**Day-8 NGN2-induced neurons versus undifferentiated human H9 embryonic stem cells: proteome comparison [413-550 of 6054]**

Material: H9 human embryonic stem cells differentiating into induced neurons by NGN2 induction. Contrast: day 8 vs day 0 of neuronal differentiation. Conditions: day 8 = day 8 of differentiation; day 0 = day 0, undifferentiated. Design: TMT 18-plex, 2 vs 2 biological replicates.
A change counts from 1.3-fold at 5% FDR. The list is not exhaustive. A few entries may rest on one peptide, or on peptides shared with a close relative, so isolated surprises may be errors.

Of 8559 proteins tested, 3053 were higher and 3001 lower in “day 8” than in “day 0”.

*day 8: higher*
gene	fold	same direction in	q
TMOD2	8.7x	2/2	1e-08
ADGRG1	8.7x	2/2	3e-08
ATP9A	8.6x	2/2	1e-07
PROS1	8.5x	2/2	6e-07
NAP1L5	8.5x	2/2	1e-07
IGDCC4	8.5x	2/2	1e-08
PPP1R1A	8.4x	2/2	2e-07
CCNY	8.4x	2/2	4e-08
LRFN1	8.4x	2/2	8e-08
TINAGL1	8.4x	2/2	3e-07
CD99L2	8.4x	2/2	1e-08
CNTN1	8.3x	2/2	5e-09
PABPC5	8.3x	2/2	2e-08
SETD7	8.3x	2/2	7e-09
ZBTB41	8.3x	2/2	9e-08
CRTAC1	8.2x	2/2	3e-07
PURA	8.2x	2/2	4e-08
ARHGEF17	8.2x	2/2	5e-09
CD99	8.2x	2/2	3e-07
GRIK2	8.1x	2/2	4e-06
HSPA4L	8.1x	2/2	7e-09
ATP1A3	8.1x	2/2	6e-09
FIGNL2	8.1x	2/2	8e-08
ATAT1	8.1x	2/2	8e-07
GAA	8.1x	2/2	7e-09
ABAT	8.1x	2/2	9e-09
GLIPR2	8x	2/2	4e-07
EBF2	7.9x	2/2	2e-06
TRPM4	7.9x	2/2	1e-08
DPYSL4	7.8x	2/2	5e-09
EPB41L3	7.8x	2/2	9e-09
LYST	7.8x	2/2	7e-08
COL4A2	7.8x	2/2	4e-08
EPM2AIP1	7.8x	2/2	1e-07
NGFR	7.7x	2/2	3e-07
DR1	7.7x	2/2	5e-07
SLC22A15	7.7x	2/2	9e-08
RTN4RL2	7.6x	2/2	4e-08
BMP1	7.6x	2/2	2e-08
ATP8A1	7.6x	2/2	5e-09
PLXNA2	7.6x	2/2	1e-08
ASIC1	7.6x	2/2	3e-07
PPP2R5B	7.5x	2/2	4e-08
FKBP9	7.5x	2/2	5e-09
CADPS	7.5x	2/2	7e-09
ITGA9	7.5x	2/2	5e-08
TMTC2	7.5x	2/2	2e-07
RUNDC3A	7.4x	2/2	4e-07
STBD1	7.4x	2/2	4e-08
LRCH2	7.4x	2/2	7e-09
MYL4	7.3x	2/2	6e-08
EEF1AKMT1	7.3x	2/2	4e-05
TMEM132C	7.3x	2/2	9e-08
FZD1	7.3x	2/2	1e-08
DNM3	7.3x	2/2	2e-08
ANO8	7.3x	2/2	4e-07
SDK2	7.2x	2/2	2e-08
PARP6	7.2x	2/2	1e-05
PTGS1	7.2x	2/2	1e-08
KCTD12	7.2x	2/2	2e-08
AKT3	7.1x	2/2	6e-09
AKR1C1	7.1x	2/2	3e-08
IDS	7.1x	2/2	8e-07
SLC36A1	7.1x	2/2	2e-06
ACAP3	7.1x	2/2	3e-08
H1-0	7.1x	2/2	4e-08
GATM	7x	2/2	2e-07
GDAP1L1	7x	2/2	3e-08
KHDRBS2	7x	2/2	2e-08

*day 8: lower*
gene name	fold	same direction in	q
SLC5A3	7x	2/2	9e-07
RET	6.9x	2/2	9e-07
AEBP1	6.9x	2/2	6e-07
PPRC1	6.9x	2/2	1e-06
CNKSR1	6.9x	2/2	7e-06
SALL4	6.9x	2/2	6e-09
LPL	6.8x	2/2	7e-07
GPC4	6.8x	2/2	8e-09
RIF1	6.7x	2/2	6e-09
MDN1	6.7x	2/2	7e-09
CDCA7L	6.7x	2/2	1e-08
FKBP11	6.7x	2/2	5e-07
ANKRD10	6.6x	2/2	2e-08
APOBEC3C	6.6x	2/2	6e-08
DDX21	6.6x	2/2	1e-08
ALCAM	6.6x	2/2	8e-09
LYAR	6.6x	2/2	2e-07
VCAN	6.6x	2/2	6e-09
CDCA5	6.5x	2/2	3e-07
STXBP2	6.5x	2/2	7e-09
HLA-C	6.5x	2/2	4e-06
SNAP23	6.5x	2/2	7e-09
TTK	6.5x	2/2	6e-09
BUB1	6.5x	2/2	1e-08
COL14A1	6.5x	2/2	1e-08
ATP1A2	6.5x	2/2	8e-08
NAT10	6.5x	2/2	2e-08
DEPDC1B	6.5x	2/2	8e-09
HEATR1	6.5x	2/2	1e-08
ST6GAL1	6.5x	2/2	4e-07
TJP2	6.5x	2/2	1e-08
MKI67	6.5x	2/2	1e-08
SLC19A2	6.4x	2/2	7e-07
CASP8	6.4x	2/2	3e-07
PPM1H	6.4x	2/2	3e-08
CARMIL2	6.4x	2/2	3e-08
RNF138	6.4x	2/2	3e-08
PARP8	6.4x	2/2	1e-07
SLC38A5	6.4x	2/2	2e-06
RBM47	6.3x	2/2	3e-07
KLHL4	6.3x	2/2	2e-07
BUB1B	6.3x	2/2	7e-09
PINX1	6.3x	2/2	1e-07
FBXO5	6.3x	2/2	2e-08
SLC27A2	6.3x	2/2	8e-08
PKP2	6.3x	2/2	8e-07
SH3D19	6.2x	2/2	4e-07
DDX18	6.2x	2/2	4e-08
DIAPH3	6.2x	2/2	1e-08
SLC1A5	6.1x	2/2	1e-08
GRHL2	6.1x	2/2	1e-07
ARMCX2	6.1x	2/2	7e-09
POLR1E	6.1x	2/2	7e-09
QPCT	6.1x	2/2	9e-07
TAGLN2	6.1x	2/2	8e-09
SEPTIN10	6x	2/2	2e-08
ESF1	6x	2/2	7e-09
CCNB1	6x	2/2	7e-09
NOTCH3	6x	2/2	3e-07
SLC38A4	6x	2/2	4e-08
CARMIL1	6x	2/2	7e-09
SERPINE2	6x	2/2	1e-07
RHPN2	6x	2/2	7e-09
WDR62	5.9x	2/2	1e-08
CDC20	5.9x	2/2	2e-08
CHEK1	5.9x	2/2	7e-09
ARHGAP23	5.9x	2/2	1e-07
TCOF1	5.9x	2/2	7e-09
ARHGAP4	5.9x	2/2	2e-08